Homo sapiens PAIP2 (Polyadenylate-binding protein-interacting protein 2) [Q9BPZ3]

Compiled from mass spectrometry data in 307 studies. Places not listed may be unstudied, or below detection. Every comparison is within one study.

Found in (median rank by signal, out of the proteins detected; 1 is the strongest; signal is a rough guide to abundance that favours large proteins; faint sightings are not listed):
  LP-1 cells	rank 1100 of 8100 (1 study)
  SK-N-BE(2)-C cells	rank 860 of 4700 (1 study)
  VL-17A cells	rank 1100 of 6100 (1 study)
  BEAS-2B cells	rank 720 of 2500 (1 study)
  OPM-2 cells	rank 1300 of 8100 (1 study)
  HEL cells	rank 1100 of 5500 (1 study)
  QBI-293 cells	rank 1200 of 7000 (1 study)
  colon cancer cells	rank 1200 of 6100 (1 study)
  SW1463 cells	rank 1500 of 8600 (1 study)
  lymphoma cell lines	rank 1900 of 9100 (1 study)
  MelJuSo cells	rank 1700 of 6700 (1 study)
  ALL-SIL cells	rank 1200 of 3300 (1 study)
  U937 cells	rank 1800 of 6400 (3 studies, 1200 to 4500)
  SK-MEL-2 cells	rank 2000 of 8000 (1 study)
  A2780 cells	rank 2000 of 7600 (2 studies, 1500 to 2500)
  RPE1 cells	rank 1400 of 3800 (2 studies, 1400 to 1500)
  MOLT-4 cells	rank 1700 of 5600 (2 studies, 1500 to 2000)
  MCF7 cells	rank 1900 of 6900 (11 studies, middle half 1800 to 3900)
  BLM cells	rank 2300 of 7700 (1 study)
  Caki-1 cells	rank 1500 of 3400 (1 study)
  mobilized peripheral blood CD34+ cells	rank 2400 of 8300 (1 study)
  leukemic stem/progenitor cells	rank 2400 of 7800 (1 study)
  U1 cells (Homo sapiens with Human immunodeficiency virus 1)	rank 2200 of 6400 (1 study)
  DAOY cells	rank 2300 of 7000 (1 study)
  MDA-MB-231-LM2 cells	rank 2000 of 5600 (1 study)
  22Rv1 cells	rank 2000 of 4900 (3 studies, 1900 to 2100)
  A431/CCKBR cells	rank 1600 of 3500 (1 study)
  SK-N-SH cells (Homo sapiens with Severe acute respiratory syndrome coronavirus 2)	rank 1900 of 4600 (1 study)
  KMS-34 cells	rank 1900 of 4700 (1 study)
  EBC-1 cells	rank 2000 of 5000 (2 studies)
  SK-MEL-147 cells	rank 2500 of 8000 (1 study)
  Jurkat cells	rank 2200 of 6000 (8 studies, middle half 2100 to 2600)
  P12-ICHIKAWA cells	rank 1700 of 3300 (1 study)
  HPB-ALL cells	rank 1700 of 3200 (1 study)
  SUP-T1 cells	rank 1600 of 3100 (1 study)
  HK-2 cells (Homo sapiens with Severe acute respiratory syndrome coronavirus 2)	rank 1900 of 4300 (1 study)
  HCT116 cells	rank 2200 of 5800 (20 studies, middle half 1700 to 3200)
  PEER cells	rank 1700 of 3400 (1 study)
  HAP1 cells	rank 2300 of 6300 (7 studies, 1400 to 4900)
  CCRF-CEM cells	rank 1800 of 3600 (1 study)
  HSB-2 cells	rank 1700 of 3300 (1 study)
  A431 cells	rank 2400 of 6200 (2 studies, 2300 to 2500)
  stem cell-derived cerebral organoids	rank 2300 of 5600 (1 study)
  SiHa cells (Homo sapiens with Human papillomavirus type 16)	rank 1900 of 3900 (1 study)
  SUM159PT cells	rank 2300 of 5600 (2 studies, 740 to 3900)
  LPS141 cells	rank 2800 of 8200 (1 study)
  AC16 cells (Homo sapiens with Severe acute respiratory syndrome coronavirus 2)	rank 2100 of 4400 (1 study)
  PC-3 cells	rank 2700 of 7600 (3 studies, 1800 to 4300)
  MCF10A cells	rank 2500 of 6500 (4 studies, 1500 to 5000)
  KARPAS-45 cells	rank 1800 of 3400 (1 study)
  T24 cells	rank 2400 of 5700 (1 study)
  HEK293 cells	rank 2700 of 7000 (16 studies, middle half 1800 to 3200)
  MD55A3 cells	rank 2800 of 7700 (1 study)
  AMO-1 cells	rank 2300 of 5300 (1 study)
  NCI-H1975 cells	rank 2900 of 7900 (1 study)
  induced pluripotent stem cells	rank 2900 of 7900 (4 studies, 940 to 4900)
  MV4-11 cells	rank 2200 of 4300 (3 studies, 820 to 3700)
  MEG-01 cells	rank 2900 of 7400 (1 study)
  Caki-2 cells	rank 1900 of 3300 (1 study)
  THP-1 macrophages	rank 2400 of 5200 (4 studies, 710 to 4500)
  DLD-1 cells	rank 2700 of 6400 (2 studies, 2300 to 3100)
  THP-1 cells	rank 2700 of 6100 (7 studies, 2200 to 3900)
  iPSC-derived macrophages	rank 3200 of 9100 (1 study)
  K562 cells	rank 2800 of 7000 (9 studies, middle half 2400 to 4100)
  KG-1a cells	rank 2600 of 6000 (1 study)
  neuroblastoma cells	rank 2100 of 3800 (1 study)
  MOLT-16 cells	rank 2000 of 3400 (1 study)
  A549-ACE2 cells	rank 2500 of 5100 (1 study)
  H1792 cells	rank 1900 of 2900 (1 study)
  monocytes	rank 2000 of 3400 (2 studies, 1600 to 2500)
  AGS cells	rank 2800 of 6500 (2 studies, 1900 to 3600)
  OMM2.5 cells	rank 2000 of 3400 (1 study)
  MM.1S cells	rank 2700 of 5900 (7 studies, 1600 to 4300)
  mammary xenograft tumor (Homo sapiens with Mus musculus)	rank 3100 of 8100 (1 study)
  T-ALL cells	rank 3000 of 7500 (1 study)
  embryonic stem cells	rank 3400 of 9300 (2 studies, 2900 to 3900)
  H9 embryonic stem cells	rank 2400 of 4600 (1 study)
  A549-ACE2 cells (Homo sapiens with Severe acute respiratory syndrome coronavirus 2)	rank 2600 of 5400 (2 studies, 2500 to 2700)
  RS4;11 cells	rank 2700 of 5800 (1 study)
  colon organoids	rank 3100 of 7500 (1 study)
  HEK293T cells	rank 3000 of 7000 (12 studies, middle half 1500 to 3500)
  cartilage chondrocytes	rank 2000 of 3100 (1 study)
  WM239A cells	rank 3000 of 7200 (1 study)
  jejunal enteroids	rank 2900 of 6700 (1 study)
  OVCAR-8 cells	rank 2800 of 6000 (1 study)
  SW480 cells	rank 3000 of 6900 (5 studies, 1400 to 4200)
  LOUCY cells	rank 2200 of 3600 (1 study)
  THP-1 cells (Homo sapiens with Semliki Forest virus)	rank 2600 of 4900 (1 study)
  MDA-MB-231 cells	rank 2900 of 6100 (10 studies, middle half 2300 to 3700)
  iPSC-derived astrocytes (Homo sapiens with JC polyomavirus)	rank 3200 of 7600 (1 study)
  pericytes (Homo sapiens with Human immunodeficiency virus 1 with Severe acute respiratory syndrome coronavirus 2)	rank 3000 of 6500 (1 study)
  RPMI 8226 cells	rank 2600 of 4900 (1 study)
  monocyte-derived mature dendritic cells (Homo sapiens with Human alphaherpesvirus 2)	rank 2300 of 3900 (1 study)
  intestinal epithelial cell monolayers	rank 2800 of 5500 (1 study)
  OCI-AML5 cells	rank 2900 of 5900 (1 study)
  NCI-H2030 cells	rank 3000 of 6500 (2 studies, 2900 to 3100)
  SKOV3-IP1 cells	rank 3000 of 6300 (1 study)
  embryoid bodies	rank 3200 of 7200 (1 study)
  PANC-1 cells	rank 3300 of 7800 (3 studies, 970 to 3400)
  cultured breast cell line	rank 3200 of 6900 (1 study)
  Kasumi-1 cells	rank 2600 of 4500 (2 studies, 1200 to 3900)
  OCI-AML3 cells	rank 2500 of 4100 (3 studies, 1400 to 3900)
  Ewing sarcoma cells	rank 3300 of 7300 (1 study)
  A549 cells	rank 3300 of 7200 (8 studies, middle half 2300 to 4000)
  EOL-1 cells	rank 3000 of 5900 (1 study)
  A375 cells	rank 3000 of 6000 (5 studies, 2400 to 4800)
  SIG-M5 cells	rank 3000 of 5800 (1 study)
  A549 cells (Homo sapiens with Severe acute respiratory syndrome coronavirus 2)	rank 3100 of 6000 (2 studies, 2200 to 4000)
  ACHN cells	rank 2300 of 3400 (1 study)
  IMR-90 cells	rank 3400 of 7500 (1 study)
  dermal microvascular endothelial cells	rank 3300 of 6700 (2 studies, 3200 to 3400)
  nasal epithelium ALI culture	rank 2600 of 4300 (1 study)
  OCI-AML2 cells	rank 3100 of 6100 (1 study)
  iPS cells	rank 2700 of 4300 (1 study)
  Merkel cell carcinoma xenograft tumor (Homo sapiens with Mus musculus)	rank 4300 of 11000 (1 study)
  LNCaP AI cells	rank 3400 of 6700 (1 study)
  MOLM-13 cells	rank 3200 of 5800 (1 study)
  cerebral organoids	rank 3300 of 6100 (2 studies, 3200 to 3400)
  cancer cell lines	rank 3500 of 6600 (1 study)
  PSN1 cells	rank 4000 of 8900 (1 study)
  monocyte-derived mature dendritic cells	rank 2700 of 3900 (1 study)
  pericytes (Homo sapiens with Severe acute respiratory syndrome coronavirus 2)	rank 3500 of 6500 (1 study)
  Mono-Mac-6 cells	rank 3400 of 6000 (1 study)
  U2OS cells	rank 3400 of 6000 (6 studies, 2700 to 4900)
  A-498 cells	rank 3800 of 7400 (1 study)
  UT-7 cells	rank 3400 of 5900 (1 study)
  gastric cancer cell lines	rank 3800 of 7500 (1 study)
  HUVEC	rank 3900 of 7900 (2 studies, 2100 to 5700)
  Ramos cells	rank 3200 of 5400 (2 studies, 2200 to 4300)
  SNU-C5 cells	rank 4000 of 8000 (1 study)
  SK-N-BE(2) cells	rank 3400 of 6000 (1 study)
  nasal epithelium ALI culture (Homo sapiens with Severe acute respiratory syndrome coronavirus 2)	rank 2900 of 4300 (1 study)
  MDA-MB-468 cells	rank 3500 of 6200 (2 studies, 3200 to 3900)
  peripheral blood mononuclear cells	rank 3500 of 6100 (2 studies, 2800 to 4300)
  SH-SY5Y cells	rank 3900 of 7300 (8 studies, middle half 2900 to 4500)
  HFFF2 cells (Homo sapiens with Human betaherpesvirus 5)	rank 3800 of 6800 (1 study)
  PL-21 cells	rank 3500 of 5700 (1 study)
  prostate cancer cells	rank 4200 of 8400 (2 studies, 3700 to 4700)
  KG-1 cells	rank 3600 of 6000 (1 study)
  PLB-985 cells	rank 3500 of 5900 (1 study)
  Caco-2 cells (Homo sapiens with Severe acute respiratory syndrome coronavirus 2)	rank 3200 of 4900 (1 study)
  Huh7 cells (Homo sapiens with Severe acute respiratory syndrome coronavirus 2)	rank 3500 of 5900 (2 studies, 1900 to 5200)
  cancer-associated fibroblasts	rank 3700 of 6400 (1 study)
  SNU-423 cells	rank 3800 of 6600 (1 study)
  T47D cells	rank 3600 of 5900 (3 studies, 1900 to 4400)
  SNU-C5 cells (Homo sapiens with Escherichia coli)	rank 4400 of 9100 (1 study)
  MEL202 R625G-DEG cells	rank 4100 of 7900 (1 study)
  melanoma cells	rank 4000 of 7400 (1 study)
  OCI-Ly1 cells	rank 4200 of 7900 (1 study)
  HMC3 cells	rank 4300 of 8200 (1 study)
  iPSC-derived neurons	rank 3800 of 6600 (1 study)
  HEL92.1.7 cells	rank 3600 of 5800 (1 study)
  HT-29 cells	rank 4500 of 9100 (3 studies, 1500 to 5900)
  GP2d cells	rank 3700 of 6200 (1 study)
  colorectal tumor	rank 4700 of 10000 (1 study)
  cardiac organoids	rank 3500 of 5200 (2 studies, 2400 to 4500)
  SET-2 cells	rank 3700 of 5900 (1 study)
  ovarian tumor	rank 4600 of 8900 (1 study)
  low-grade serous ovarian carcinoma cell lines	rank 3600 of 5500 (1 study)
  iPSC-derived retinal pigment epithelium	rank 4200 of 7600 (1 study)
  peripheral blood leukemia cells	rank 3700 of 5800 (1 study)
  Huh7 cells	rank 4200 of 7600 (5 studies, 930 to 5200)
  Ewing sarcoma xenograft tumors (Homo sapiens with Mus musculus)	rank 3700 of 5600 (1 study)
  tumor	rank 3900 of 6200 (1 study)
  NALM-6 cells	rank 4400 of 8100 (1 study)
  K029A cells	rank 3900 of 6300 (1 study)
  NB4 cells	rank 3800 of 6000 (1 study)
  pericytes	rank 4000 of 6500 (1 study)
  HT-1080 cells	rank 4700 of 8900 (1 study)
  iPSC-derived cardiomyocytes	rank 4000 of 6300 (2 studies, 3800 to 4100)
  mesangial cells	rank 4200 of 6800 (1 study)
  enteroids	rank 4000 of 6300 (1 study)
  A549 cells (Homo sapiens with Influenza A virus)	rank 3800 of 5600 (1 study)
  endothelial colony forming cells	rank 4600 of 8300 (1 study)
  293T cells (Homo sapiens with Severe acute respiratory syndrome coronavirus 2)	rank 4400 of 7600 (1 study)
  SW620 cells	rank 4300 of 6800 (3 studies, 2500 to 4600)
  HUVEC-CS cells	rank 4000 of 5900 (1 study)
  cervical squamous cell carcinoma cells	rank 4100 of 6300 (1 study)
  293T cells	rank 4500 of 7600 (1 study)
  BT-549 cells	rank 4400 of 7200 (2 studies, 3900 to 5000)
  BJ-5ta cells	rank 4200 of 6400 (1 study)
  renal proximal tubular epithelial cells	rank 4200 of 6400 (1 study)
  MRC-5 cells (Homo sapiens with Simian adenovirus Y25 with Severe acute respiratory syndrome coronavirus 2)	rank 4100 of 5900 (1 study)
  fibroblasts	rank 4400 of 6800 (1 study)
  renal proximal tubular epithelial cells (Homo sapiens with BK polyomavirus)	rank 4300 of 6400 (1 study)
  jejunal enterocytes	rank 4200 of 6200 (1 study)
  pancreatic neuroendocrine neoplasm	rank 4500 of 7000 (1 study)
  mesenchymal stem cells	rank 4400 of 6800 (1 study)
  iPSC-derived microglia	rank 4300 of 6500 (1 study)
  iPSC-derived neural cells	rank 4900 of 8300 (1 study)
  Hep3B2.1-7 cells	rank 4400 of 6600 (1 study)
  HepG2 cells	rank 4600 of 7200 (2 studies, 3200 to 5900)
  GSC456 glioblastoma stem cells	rank 4600 of 7000 (1 study)
  HEK293 Flp-In cells	rank 5000 of 8400 (1 study)
  RKO cells	rank 4600 of 7000 (1 study)
  glioblastoma cells	rank 5100 of 8700 (2 studies, 4000 to 6300)
  A549-hACE2 cells (Homo sapiens with Severe acute respiratory syndrome coronavirus 2)	rank 4500 of 6700 (1 study)
  1BR3-hTERT cells	rank 4900 of 7400 (1 study)
  foreskin fibroblasts	rank 5000 of 7200 (1 study)
  ARPE-19 cells	rank 5300 of 8300 (1 study)
  iPSC-derived neuronal cells	rank 5200 of 7600 (1 study)
  1321N1 cells	rank 6300 of 11000 (1 study)

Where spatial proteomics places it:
  cytosol, including cytoskeleton	HCC827 cells, MCF7 cells, U251 cells
  cytosol	SGBS preadipocytes, A549 cells

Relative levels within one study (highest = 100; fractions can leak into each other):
  T47D cells 100, MDA-MB-157 cells 98, MCF7 cells 76, CAL-51 cells 75, down to BT-20 cells 50
  induced pluripotent stem cells 100, embryoid bodies 67, foreskin fibroblasts 29
  embryonic stem cells 100, embryoid bodies 56, foreskin fibroblasts 46
  Caki-1 cells 100, Caki-2 cells 61, ACHN cells 37, A-498 cells 36, down to ECRF24 cells 27
  KG-1a cells 100, RS4;11 cells 92, OCI-AML5 cells 85, EOL-1 cells 76, down to MM6 cells 25
  MCF7 cells 100, SK-MEL-2 cells 84, Jurkat cells 82, BLM cells 66, down to NCI-H1975 cells 46

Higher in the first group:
  gemcitabine (20 nM, 24 h) vs untreated — human A375 melanoma cells — 1.8-fold (n=3)
  DZNep vs vehicle, mock-infected — human A549-ACE2 cells — quantified only in mock DZNep (n=4)
  5 µM FRB44 vs untreated — patient-derived GNS166 glioma stem cells cultured as adherent neural stem cell cultures — 7.9-fold (n=4)
  5 µM FRB56 vs untreated — patient-derived GNS166 glioma stem cells cultured as adherent neural stem cell cultures — 6.5-fold (n=4)
  hypoxia (1% O2, 1 week) vs normoxia (21% O2) — human HEK293 wild-type cells — 2-fold (n=3)
  CerS6-Flag lacking DxRSDxE motif (Δ338-344) transfection vs empty vector — human HEK293T cells — 7.2-fold (n=4)
  MG132 (from 2 h after infection) vs no MG132, in vaccinia virus infection at 12 h — human HFFF-TERT fibroblasts — 1.7-fold (n=3)
  elesclomol with CuCl2 vs vehicle (DMSO) — human HT-1080 fibrosarcoma cells — 2-fold (n=3)
  iPSC 201B7 vs parental dermal fibroblasts — human induced pluripotent stem cells 201B7 vs human dermal fibroblasts HDF1388 in culture — 2.1-fold (n=3)
  hepatocellular carcinoma tumor vs adjacent non-tumor tissue — liver tissue from patients with hepatocellular carcinoma — 1.7-fold (n=124)
  5 uM brequinar (24 h) vs DMSO — human PaTu-8988T pancreatic cancer cells — 2.1-fold (n=3)
  48 h after enzymatic dissociation vs undissociated monolayer — human induced pluripotent stem cell-derived retinal pigment epithelium monolayers — 1.9-fold (n=3)
  CDS2 knockout vs control sgRNA — human SK-MEL-2 melanoma cells — 1.6-fold (n=4)
  MZ1-resistant vs parental — human SUM159 breast cancer cells — 1.7-fold (n=4)
  prostratin vs untreated — human U1 promonocytic cells latently infected with HIV-1 — 1.5-fold (n=3)

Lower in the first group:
  DZNep vs vehicle, SARS-CoV-2 infected — human A549-ACE2 cells — quantified only in SARS-CoV-2 vehicle (n=4)
  differentiated cells vs stem cells — differentiated epithelial cells of human colon organoids grown in vitro vs stem cells of human colon organoids grown in vitro — 1.9-fold (n=3)
  Torin plus ATR inhibitor vs Torin alone — cultured human cells (FamB set) — 1.4-fold (n=4)
  embryoid bodies vs iPSCs — embryoid bodies differentiated from human hi12 iPSCs vs human hi12 induced pluripotent stem cells — 1.5-fold (n=3)
  embryoid body differentiation vs undifferentiated stem cells — embryoid bodies differentiated from human H9 embryonic stem cells vs human H9 embryonic stem cells — 1.8-fold (n=3)
  embryoid body differentiation vs undifferentiated stem cells — embryoid bodies differentiated from human HS980 embryonic stem cells vs human HS980 embryonic stem cells — 1.7-fold (n=3)
  MRPS27 knockout vs wild type — human HEK293 cells — 1.9-fold (n=4)
  MFN2 knockout vs wild type — human HEK293 cells — 1.5-fold (n=5)
  COX6B1 knockout vs wild type — human HEK293 cells — 1.6-fold (n=3)
  14 days on 3D PDMS scaffolds vs day 0 — CD34-positive hematopoietic stem cells from mobilized peripheral blood of healthy donors, expanded in vitro — 1.8-fold (n=4)
  vaccinia virus 12 h vs 18 h mock — human HFFF-TERT fibroblasts — 1.7-fold (n=3)
  vaccinia virus 18 h vs 18 h mock — human HFFF-TERT fibroblasts — 1.8-fold (n=3)
  10 mM FAC vs untreated — human Huh7 hepatoma cells — 1.6-fold (n=4)
  10 mM FAC with copper vs untreated — human Huh7 hepatoma cells — 2.2-fold (n=4)
  day 14 of neuronal induction vs undifferentiated iPSCs — human iPSC-derived cells carrying doxycycline-inducible NGN2, cultured feeder-free — quantified only in iPSC (n=3)
  day 10 of neuronal differentiation vs undifferentiated iPSCs — human KOLF2.1J iPSCs differentiated into neurons in culture — quantified only in day 0 (n=5)
  day 14 of neuronal differentiation vs undifferentiated iPSCs — human KOLF2.1J iPSCs differentiated into neurons in culture — quantified only in day 0 (n=5)
  day 21 of neuronal differentiation vs undifferentiated iPSCs — human KOLF2.1J iPSCs differentiated into neurons in culture — quantified only in day 0 (n=5)
  day 28 of neuronal differentiation vs undifferentiated iPSCs — human KOLF2.1J iPSCs differentiated into neurons in culture — quantified only in day 0 (n=5)
  day 7 of differentiation vs day 0 iPSCs — human Ff-I01 iPSCs differentiated into hepatocyte-like cells in 2D culture — 2.5-fold (n=3)
  day 9 of differentiation vs day 0 iPSCs — human Ff-I01 iPSCs differentiated into hepatocyte-like cells in 2D culture — 1.8-fold (n=3)
  day 11 of differentiation vs day 0 iPSCs — human Ff-I01 iPSCs differentiated into hepatocyte-like cells in 2D culture — 2.3-fold (n=3)
  day 13 of differentiation vs day 0 iPSCs — human Ff-I01 iPSCs differentiated into hepatocyte-like cells in 2D culture — 3.4-fold (n=3); this study has 2 more such comparisons
  LIN28A shRNA knockdown vs scrambled shRNA — human imatinib-resistant ImR K562 cells transduced with shRNA — 1.5-fold (n=3)
  triciribine (24 h) vs DMSO (24 h) — human KASUMI-10 acute lymphoblastic leukemia cells — 1.4-fold (n=4)
  day 15 of differentiation vs day 0, wild type — human LUHMES cells differentiated towards neurons in culture — 2.2-fold (n=3)
  palbociclib (7 days) vs DMSO, in serum-containing medium — human MDA-MB-231 breast cancer cells — 1.7-fold (n=2)
  palbociclib (7 days) vs DMSO, serum-free medium for the last 24 h — human MDA-MB-231 breast cancer cells — 1.8-fold (n=3)
  palbociclib (7 days) vs DMSO — serum-free culture medium of human MDA-MB-231 breast cancer cells — 1.4-fold (n=3)
  Plasmax vs DMEM culture medium — human MDA-MB-231BR breast cancer cells — quantified only in DMEM (n=3)
  JPH203 vs untreated — human MIA PaCa-2 pancreatic cancer cells — 1.4-fold (n=3)
  IFN-γ (48 h) vs no IFN-γ, both with negative control siRNA — human NCI-H1944 lung adenocarcinoma cells — 1.3-fold (n=3)
  IFN-γ (48 h) vs no IFN-γ, both with PTP4A1 siRNA — human NCI-H1944 lung adenocarcinoma cells — 1.5-fold (n=3)
  day 21 neural stem cells vs day 0 iPSCs — 3D neural stem cell spheroids derived from human SBAD2 iPSCs by neural induction vs human SBAD2 induced pluripotent stem cells — quantified only in hiPSC D0 (n=5)
  wheldone (1 µM, 24 h) vs DMSO — human OVCAR3 ovarian cancer cells — 1.5-fold (n=3)
  day 59 duct-like organoids vs day 13 pancreatic progenitors — pancreatic cells differentiated in vitro from human embryonic stem cell line HUES8 — 1.6-fold (n=3)
  compound T (48 h) vs DMSO — human PC3 cells — 2.2-fold (n=3)
  β-boswellic acid (50 µM, 48 h) vs untreated — human PC-3 prostate cancer cells — 1.6-fold (n=3)
  day 3 vs day 0 of neuronal induction, 2D culture — human ReNcell neural stem cells differentiated into neurons — 2.1-fold (n=2)
  day 8 vs day 0 of neuronal induction, 2D culture — human ReNcell neural stem cells differentiated into neurons — 2.9-fold (n=2)
  day 18 vs day 0 of neuronal induction, 2D culture — human ReNcell neural stem cells differentiated into neurons — 3.2-fold (n=2)
  day 3 vs day 0 of neuronal induction, 3D culture — human ReNcell neural stem cells differentiated into neurons — 2-fold (n=2); this study has 2 more such comparisons
  differentiated vs undifferentiated, wild type — human SH-SY5Y neuroblastoma cells — 2.3-fold (n=3)
  2 days after wounding vs 1 day after wounding — full-thickness skin biopsies from leg wounds of healthy older adults — 1.8-fold (n=14)
  7 days after wounding vs 1 day after wounding — full-thickness skin biopsies from leg wounds of healthy older adults — 1.4-fold (n=14)
  EPEC-1 TirAA infection (2 h) vs uninfected — human SNU-C5 colorectal cancer cells — 1.6-fold (n=2)
  SW620 vs SW480 cells — human SW620 colorectal adenocarcinoma cells vs human SW480 colorectal adenocarcinoma cells — 1.6-fold (n=3)
  MVA infection (4 h) vs mock-infected (4 h) — PMA-differentiated human THP-1 macrophages — 1.8-fold (n=2)
  MVA infection (12 h) vs mock-infected (12 h) — PMA-differentiated human THP-1 macrophages — 2.3-fold (n=2)
  MVA infection with cytosine arabinoside (12 h) vs mock-infected (12 h) — PMA-differentiated human THP-1 macrophages — 1.9-fold (n=2)
  DON vs untreated — human U1 promonocytic cells latently infected with HIV-1 — 1.9-fold (n=3)
  DON plus prostratin vs untreated — human U1 promonocytic cells latently infected with HIV-1 — 1.7-fold (n=3)
  DON vs untreated — human U937 promonocytic cells — 2.8-fold (n=3)
  DON plus prostratin vs untreated — human U937 promonocytic cells — 2.4-fold (n=3)

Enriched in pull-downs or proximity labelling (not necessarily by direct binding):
  wild-type eGFP-FUS co-IP vs FLAG-eGFP control co-IP — anti-GFP co-IPs from human HEK293T cells expressing eGFP-tagged proteins — quantified only in WT FUS (n=3)
  FLAG-GABARAPL1 pull-down vs control — anti-FLAG pull-downs from human HEK293T cells — quantified only in GABARAPL1 WT (n=2)
  Flag-p62 pull-down vs empty vector pull-down — anti-Flag pull-downs from human HEK293T cells — quantified only in Flag-p62 (n=3)
  TYK2-TurboID vs TurboID-GFP-NES, no IFN-α2 — streptavidin pull-downs of biotinylated proteins from human MRC-5/hTERT lung fibroblasts expressing TurboID fusions — quantified only in TYK2 0 min (n=3)
  TYK2-TurboID vs TurboID-GFP-NES, both with IFN-α2 for 20 min — streptavidin pull-downs of biotinylated proteins from human MRC-5/hTERT lung fibroblasts expressing TurboID fusions — quantified only in TYK2 20 min (n=3)
  TYK2-TurboID vs TurboID-GFP-NES, both with IFN-α2 for 120 min — streptavidin pull-downs of biotinylated proteins from human MRC-5/hTERT lung fibroblasts expressing TurboID fusions — quantified only in TYK2 120 min (n=3)
  poly(A:U) vs poly(U) — nucleic acid affinity pull-downs from lysates of human THP-1 cells — quantified only in poly(A:U) (n=4)
  MX2-TurboID fusion vs TurboID released from MX2 (T2A control), no interferon — streptavidin pull-downs of biotinylated proteins from human U87-MG cells expressing doxycycline-induced MX2 constructs with TurboID — 2.1-fold (n=4)

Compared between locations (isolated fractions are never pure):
  CAF secretome vs colorectal cancer cell secretome — Homo sapiens culture medium — 1.8-fold lower (n=9)
  nucleus vs cytosol, resting cells — Homo sapiens CD4+ T cells — 3.4-fold lower (n=3)
  membrane/organelle fraction vs cytosol, resting cells — Homo sapiens CD4+ T cells — 2.9-fold lower (n=3)
  fibroblasts vs iPSCs — Homo sapiens — 3.5-fold lower (n=3)
  foreskin fibroblasts vs H9 embryonic stem cells — Homo sapiens — 2.2-fold lower (n=3)